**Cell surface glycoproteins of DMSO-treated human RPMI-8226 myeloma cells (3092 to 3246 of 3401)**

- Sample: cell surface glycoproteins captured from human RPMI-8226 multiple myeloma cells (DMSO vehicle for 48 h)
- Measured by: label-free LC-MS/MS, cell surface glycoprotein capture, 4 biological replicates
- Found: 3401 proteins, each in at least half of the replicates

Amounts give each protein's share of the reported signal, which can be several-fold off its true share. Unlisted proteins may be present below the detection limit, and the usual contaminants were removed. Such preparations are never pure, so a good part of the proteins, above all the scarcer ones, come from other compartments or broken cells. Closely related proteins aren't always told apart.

CCDC90B (Coiled-coil domain-containing protein 90B, mitochondrial) [Q9GZT6]: 4.9 ppm, known location: mitochondrion; RNF5 (E3 ubiquitin-protein ligase RNF5) [Q99942]: 4.9 ppm, known location: cell membrane and mitochondrion; PPP1R18 (Phostensin) [Q6NYC8]: 4.9 ppm, known location: cytoplasm and cytoskeleton; VEZF1 (Vascular endothelial zinc finger 1) [Q14119]: 4.8 ppm, known location: nucleus; SUPV3L1 (ATP-dependent RNA helicase SUPV3L1, mitochondrial) [Q8IYB8]: 4.8 ppm, known location: nucleus and mitochondrion; ABHD11 (sn-1-specific diacylglycerol lipase ABHD11) [Q8NFV4]: 4.8 ppm, known location: mitochondrion; ACTR3 (Actin-related protein 3) [P61158]: 4.8 ppm, known location: cytoplasm and cytoskeleton; ACADSB (Short/branched chain specific acyl-CoA dehydrogenase, mitochondrial) [P45954]: 4.8 ppm, known location: mitochondrion; ROCK2 (Rho-associated protein kinase 2) [O75116]: 4.8 ppm, known location: cytoplasm and cell membrane; NECTIN2 (Nectin-2) [Q92692]: 4.8 ppm, known location: cell membrane; AGO2 (Protein argonaute-2) [Q9UKV8]: 4.8 ppm, known location: cytoplasm and p-body; TRMT6 (tRNA (adenine(58)-N(1))-methyltransferase non-catalytic subunit TRM6) [Q9UJA5]: 4.8 ppm, known location: nucleus; TMEM126B (Complex I assembly factor TMEM126B, mitochondrial) [Q8IUX1]: 4.7 ppm, known location: mitochondrion; SLC16A7 (Monocarboxylate transporter 2) [O60669]: 4.7 ppm, known location: cell membrane and basolateral cell membrane.
QTRT2 (Queuine tRNA-ribosyltransferase accessory subunit 2) [Q9H974]: 4.7 ppm, known location: cytoplasm and mitochondrion; GPR180 (Integral membrane protein GPR180) [Q86V85]: 4.7 ppm, known location: membrane; RBM7 (RNA-binding protein 7) [Q9Y580]: 4.7 ppm, known location: nucleus and nucleoplasm; SRP54 (Signal recognition particle subunit SRP54) [P61011]: 4.7 ppm, known location: nucleus and cytoplasm; STRN (Striatin) [O43815]: 4.7 ppm, known location: cytoplasm and membrane; UBA3 (NEDD8-activating enzyme E1 catalytic subunit) [Q8TBC4]: 4.7 ppm; SARS2 (Serine--tRNA ligase, mitochondrial) [Q9NP81]: 4.7 ppm, known location: mitochondrion; SIRT5 (NAD-dependent protein deacylase sirtuin-5, mitochondrial) [Q9NXA8]: 4.6 ppm, known location: mitochondrion and cytoplasm; RBM34 (RNA-binding protein 34) [P42696]: 4.6 ppm, known location: nucleus and nucleolus; SLC23A2 (Solute carrier family 23 member 2) [Q9UGH3]: 4.6 ppm, known location: cell membrane; ARHGDIB (Rho GDP-dissociation inhibitor 2) [P52566]: 4.6 ppm, known location: cytoplasm and cytosol; EP300 (Histone acetyltransferase p300) [Q09472]: 4.6 ppm, known location: cytoplasm and nucleus; TRAFD1 (TRAF-type zinc finger domain-containing protein 1) [O14545]: 4.5 ppm; RAB5A (Ras-related protein Rab-5A) [P20339]: 4.5 ppm, known location: cell membrane and early endosome membrane.
MAP2K5 (Dual specificity mitogen-activated protein kinase kinase 5) [Q13163]: 4.5 ppm; ACSF3 (Malonate--CoA ligase ACSF3, mitochondrial) [Q4G176]: 4.5 ppm, known location: mitochondrion; SCFD2 (Sec1 family domain-containing protein 2) [Q8WU76]: 4.5 ppm; ABHD14B (Putative protein-lysine deacylase ABHD14B) [Q96IU4]: 4.5 ppm, known location: cytoplasm and nucleus; MRM3 (rRNA methyltransferase 3, mitochondrial) [Q9HC36]: 4.5 ppm, known location: mitochondrion; MRPL55 (Large ribosomal subunit protein mL55) [Q7Z7F7]: 4.5 ppm, known location: mitochondrion; AKAP17A (A-kinase anchor protein 17A) [Q02040]: 4.5 ppm, known location: nucleus; TRIM33 (E3 ubiquitin-protein ligase TRIM33) [Q9UPN9]: 4.5 ppm, known location: nucleus; EXOSC1 (Exosome complex component CSL4) [Q9Y3B2]: 4.4 ppm, known location: nucleus and nucleolus; EXOC7 (Exocyst complex component 7) [Q9UPT5]: 4.4 ppm, known location: cytoplasm and cytosol; CARHSP1 (Calcium-regulated heat-stable protein 1) [Q9Y2V2]: 4.4 ppm, known location: cytoplasm and p-body; ISLR (Immunoglobulin superfamily containing leucine-rich repeat protein) [O14498]: 4.4 ppm, known location: secreted; PDCD1 (Programmed cell death protein 1) [Q15116]: 4.4 ppm, known location: cell membrane; SRGAP2 (SLIT-ROBO Rho GTPase-activating protein 2) [O75044]: 4.4 ppm, known location: cell membrane and cell projection.
MARS2 (Methionine--tRNA ligase, mitochondrial) [Q96GW9]: 4.3 ppm, known location: mitochondrion; INTS8 (Integrator complex subunit 8) [Q75QN2]: 4.3 ppm, known location: nucleus and chromosome; SEC24D (Protein transport protein Sec24D) [O94855]: 4.3 ppm, known location: cytoplasmic vesicle and copii-coated vesicle membrane; VPS26A (Vacuolar protein sorting-associated protein 26A) [O75436]: 4.3 ppm, known location: cytoplasm and endosome membrane; MRPL51 (Large ribosomal subunit protein mL51) [Q4U2R6]: 4.3 ppm, known location: mitochondrion; ZBTB11 (Zinc finger and BTB domain-containing protein 11) [O95625]: 4.2 ppm, known location: nucleus and nucleolus; CLEC7A (C-type lectin domain family 7 member A) [Q9BXN2]: 4.2 ppm, known location: cell membrane and cytoplasm; SH3GLB2 (Endophilin-B2) [Q9NR46]: 4.2 ppm, known location: cytoplasm; NOL7 (U3 small nucleolar RNA-associated protein NOL7) [Q9UMY1]: 4.2 ppm, known location: nucleus and nucleolus; LARP1B (La-related protein 1B) [Q659C4]: 4.2 ppm; PRIM2 (DNA primase large subunit) [P49643]: 4.2 ppm; SUGT1 (Protein SGT1 homolog) [Q9Y2Z0]: 4.2 ppm, known location: cytoplasm and nucleus; NCBP2 (Nuclear cap-binding protein subunit 2) [P52298]: 4.2 ppm, known location: nucleus and cytoplasm; TOR2A (Torsin-2A) [Q5JU69]: 4.2 ppm, known location: endoplasmic reticulum.
OLA1 (Obg-like ATPase 1) [Q9NTK5]: 4.2 ppm, known location: cytoplasm and nucleus; GLCE (D-glucuronyl C5-epimerase) [O94923]: 4.2 ppm, known location: Golgi; NFKB2 (Nuclear factor NF-kappa-B p100 subunit) [Q00653]: 4.2 ppm, known location: nucleus and cytoplasm; NAF1 (H/ACA ribonucleoprotein complex non-core subunit NAF1) [Q96HR8]: 4.2 ppm, known location: cytoplasm and nucleus; ALDOC (Fructose-bisphosphate aldolase C) [P09972]: 4.1 ppm; SGCE (Epsilon-sarcoglycan) [O43556]: 4.1 ppm, known location: cell membrane and sarcolemma; NDUFAF3 (NADH dehydrogenase [ubiquinone] 1 alpha subcomplex assembly factor 3) [Q9BU61]: 4.1 ppm, known location: nucleus and mitochondrion; LRRC40 (Leucine-rich repeat-containing protein 40) [Q9H9A6]: 4.1 ppm; COPS5 (COP9 signalosome complex subunit 5) [Q92905]: 4.1 ppm, known location: cytoplasm and cytosol; ZNF121 (Zinc finger protein 121) [P58317]: 4.1 ppm, known location: nucleus; NCK2 (Cytoplasmic protein NCK2) [O43639]: 4.1 ppm, known location: cytoplasm and endoplasmic reticulum; RBM26 (RNA-binding protein 26) [Q5T8P6]: 4.1 ppm; PIAS1 (E3 SUMO-protein ligase PIAS1) [O75925]: 4 ppm, known location: nucleus and pml body; NANS (N-acetylneuraminate-9-phosphate synthase) [Q9NR45]: 4 ppm.
TRIP12 (E3 ubiquitin-protein ligase TRIP12) [Q14669]: 4 ppm, known location: nucleus and nucleoplasm; LMLN (Leishmanolysin-like peptidase) [Q96KR4]: 4 ppm, known location: cytoplasm and lipid droplet; STXBP2 (Syntaxin-binding protein 2) [Q15833]: 4 ppm; GIMAP2 (GTPase IMAP family member 2) [Q9UG22]: 4 ppm, known location: lipid droplet; CNOT7 (CCR4-NOT transcription complex subunit 7) [Q9UIV1]: 4 ppm, known location: nucleus and cytoplasm; ULBP3 (UL16-binding protein 3) [Q9BZM4]: 4 ppm, known location: cell membrane; GNS (N-acetylglucosamine-6-sulfatase) [P15586]: 4 ppm, known location: lysosome; NTMT1 (N-terminal Xaa-Pro-Lys N-methyltransferase 1) [Q9BV86]: 4 ppm, known location: nucleus; RAD17 (Cell cycle checkpoint protein RAD17) [O75943]: 3.9 ppm, known location: nucleus and chromosome; IKBKG (NF-kappa-B essential modulator) [Q9Y6K9]: 3.9 ppm, known location: cytoplasm and nucleus; SMYD3 (Histone-lysine N-methyltransferase SMYD3) [Q9H7B4]: 3.9 ppm, known location: cytoplasm and nucleus; GMFG (Glia maturation factor gamma) [O60234]: 3.9 ppm; RANBP3 (Ran-binding protein 3) [Q9H6Z4]: 3.9 ppm, known location: cytoplasm and nucleus; HPRT1 (Hypoxanthine-guanine phosphoribosyltransferase) [P00492]: 3.9 ppm, known location: cytoplasm.
ISCU (Iron-sulfur cluster assembly enzyme ISCU) [Q9H1K1]: 3.9 ppm, known location: mitochondrion and cytoplasm; ARHGDIA (Rho GDP-dissociation inhibitor 1) [P52565]: 3.9 ppm, known location: cytoplasm; CENPB (Major centromere autoantigen B) [P07199]: 3.9 ppm, known location: nucleus and chromosome; SGPP1 (Sphingosine-1-phosphate phosphatase 1) [Q9BX95]: 3.9 ppm, known location: endoplasmic reticulum and cell membrane; PIM2 (Serine/threonine-protein kinase pim-2) [Q9P1W9]: 3.9 ppm; VPS26B (Vacuolar protein sorting-associated protein 26B) [Q4G0F5]: 3.9 ppm, known location: cytoplasm and membrane; CREB1/ATF1 (Cyclic AMP-responsive element-binding protein 1) [P16220]: 3.9 ppm, known location: nucleus; MFAP1 (Microfibrillar-associated protein 1) [P55081]: 3.9 ppm, known location: nucleus; RPRD1B (Regulation of nuclear pre-mRNA domain-containing protein 1B) [Q9NQG5]: 3.9 ppm, known location: nucleus; SAGE1 (Sarcoma antigen 1) [Q9NXZ1]: 3.9 ppm, known location: nucleus; TMEM70 (Transmembrane protein 70, mitochondrial) [Q9BUB7]: 3.8 ppm, known location: mitochondrion; ZNF644 (Zinc finger protein 644) [Q9H582]: 3.8 ppm, known location: nucleus; SCAF8 (SR-related and CTD-associated factor 8) [Q9UPN6]: 3.8 ppm, known location: nucleus; CYP20A1 (Cytochrome P450 20A1) [Q6UW02]: 3.8 ppm, known location: membrane.
AFTPH (Aftiphilin) [Q6ULP2]: 3.8 ppm, known location: cytoplasm and perinuclear region; MEN1 (Menin) [O00255]: 3.8 ppm, known location: nucleus; ZNF652 (Zinc finger protein 652) [Q9Y2D9]: 3.8 ppm, known location: nucleus; PPID (Peptidyl-prolyl cis-trans isomerase D) [Q08752]: 3.8 ppm, known location: cytoplasm and nucleus; METTL3 (N(6)-adenosine-methyltransferase catalytic subunit METTL3) [Q86U44]: 3.8 ppm, known location: nucleus and cytoplasm; BACC1 (BPTF-associated chromatin complex component 1) [Q8IXM2]: 3.8 ppm, known location: nucleus; LYPLA2 (Acyl-protein thioesterase 2) [O95372]: 3.8 ppm, known location: cytoplasm; ADRM1 (Proteasomal ubiquitin receptor ADRM1) [Q16186]: 3.7 ppm, known location: cytoplasm and nucleus; INTS11 (Integrator complex subunit 11) [Q5TA45]: 3.7 ppm, known location: nucleus and cytoplasm; RUNX3 (Runt-related transcription factor 3) [Q13761]: 3.7 ppm, known location: nucleus and cytoplasm; CHEK1 (Serine/threonine-protein kinase Chk1) [O14757]: 3.7 ppm, known location: nucleus and chromosome; HMGA1 (High mobility group protein HMG-I/HMG-Y) [P17096]: 3.7 ppm, known location: nucleus and chromosome; MTIF2 (Translation initiation factor IF-2, mitochondrial) [P46199]: 3.7 ppm, known location: mitochondrion; GNPTAB (N-acetylglucosamine-1-phosphotransferase subunits alpha/beta) [Q3T906]: 3.7 ppm, known location: Golgi.
SLC10A7 (Sodium/bile acid cotransporter 7) [Q0GE19]: 3.7 ppm, known location: cell membrane and endoplasmic reticulum; ABHD10 (Palmitoyl-protein thioesterase ABHD10, mitochondrial) [Q9NUJ1]: 3.6 ppm, known location: mitochondrion; ADA (Adenosine deaminase) [P00813]: 3.6 ppm, known location: cell membrane and cell junction; HSPBP1 (Hsp70-binding protein 1) [Q9NZL4]: 3.6 ppm; COPS8 (COP9 signalosome complex subunit 8) [Q99627]: 3.6 ppm, known location: cytoplasm and nucleus; STING1 (Stimulator of interferon genes protein) [Q86WV6]: 3.6 ppm, known location: endoplasmic reticulum and cytoplasm; KCNQ5 (Potassium voltage-gated channel subfamily KQT member 5) [Q9NR82]: 3.6 ppm, known location: cell membrane; HJURP (Holliday junction recognition protein) [Q8NCD3]: 3.6 ppm, known location: nucleus and nucleolus; ZNF316 (Zinc finger protein 316) [A6NFI3]: 3.6 ppm, known location: nucleus; PPAT (Amidophosphoribosyltransferase) [Q06203]: 3.5 ppm; AKR1B1 (Aldo-keto reductase family 1 member B1) [P15121]: 3.5 ppm, known location: cytoplasm; AGAP3 (Arf-GAP with GTPase, ANK repeat and PH domain-containing protein 3) [Q96P47]: 3.5 ppm, known location: cytoplasm; KANSL2 (KAT8 regulatory NSL complex subunit 2) [Q9H9L4]: 3.5 ppm, known location: nucleus and mitochondrion; KDM5A (Lysine-specific demethylase 5A) [P29375]: 3.5 ppm, known location: nucleus and nucleolus.
EIF4E2 (Eukaryotic translation initiation factor 4E type 2) [O60573]: 3.5 ppm, known location: cytoplasm and p-body; ADD1 (Alpha-adducin) [P35611]: 3.5 ppm, known location: cytoplasm and cytoskeleton; FCHO1 (F-BAR domain only protein 1) [O14526]: 3.5 ppm, known location: membrane and clathrin-coated pit; LIG1 (DNA ligase 1) [P18858]: 3.5 ppm, known location: nucleus; EIF2AK3 (Eukaryotic translation initiation factor 2-alpha kinase 3) [Q9NZJ5]: 3.5 ppm, known location: endoplasmic reticulum; ALDH3B1/ALDH3B2 (Aldehyde dehydrogenase family 3 member B1) [P43353]: 3.4 ppm, known location: cell membrane; HMCES (Abasic site processing protein HMCES) [Q96FZ2]: 3.4 ppm, known location: chromosome; FECH (Ferrochelatase, mitochondrial) [P22830]: 3.4 ppm, known location: mitochondrion; RBX1 (E3 ubiquitin-protein ligase RBX1) [P62877]: 3.4 ppm, known location: cytoplasm and nucleus; EDC3 (Enhancer of mRNA-decapping protein 3) [Q96F86]: 3.4 ppm, known location: cytoplasm and p-body; NRDE2 (Nuclear exosome regulator NRDE2) [Q9H7Z3]: 3.4 ppm, known location: nucleus and nucleolus; PMS2 (Mismatch repair endonuclease PMS2) [P54278]: 3.4 ppm, known location: nucleus; NACC1 (Nucleus accumbens-associated protein 1) [Q96RE7]: 3.4 ppm, known location: nucleus and cytoplasm; IPO13 (Importin-13) [O94829]: 3.4 ppm, known location: cytoplasm and nucleus.
FOCAD (Focadhesin) [Q5VW36]: 3.4 ppm, known location: cell junction and focal adhesion; CAAP1 (Caspase activity and apoptosis inhibitor 1) [Q9H8G2]: 3.3 ppm; RTRAF (RNA transcription, translation and transport factor protein) [Q9Y224]: 3.3 ppm, known location: nucleus and cytoplasm; MRM1 (rRNA methyltransferase 1, mitochondrial) [Q6IN84]: 3.3 ppm, known location: mitochondrion; ELOA (Elongin-A) [Q14241]: 3.3 ppm, known location: nucleus; GDE1 (Glycerophosphodiester phosphodiesterase 1) [Q9NZC3]: 3.3 ppm, known location: cell membrane and cytoplasmic vesicle membrane; BIRC3/BIRC2 (Baculoviral IAP repeat-containing protein 3) [Q13489]: 3.3 ppm, known location: cytoplasm and nucleus; B4GALNT1 (Beta-1,4 N-acetylgalactosaminyltransferase 1) [Q00973]: 3.3 ppm, known location: Golgi; TLR7 (Toll-like receptor 7) [Q9NYK1]: 3.2 ppm, known location: endoplasmic reticulum and endosome; AMPD2 (AMP deaminase 2) [Q01433]: 3.2 ppm; CWF19L2 (CWF19-like protein 2) [Q2TBE0]: 3.2 ppm; IQGAP3 (Ras GTPase-activating-like protein IQGAP3) [Q86VI3]: 3.2 ppm; ZNF512B (Zinc finger protein 512B) [Q96KM6]: 3.2 ppm, known location: nucleus; SHPK (Sedoheptulokinase) [Q9UHJ6]: 3.2 ppm, known location: cytoplasm.
METTL16 (RNA N(6)-adenosine-methyltransferase METTL16) [Q86W50]: 3.2 ppm, known location: nucleus and cytoplasm.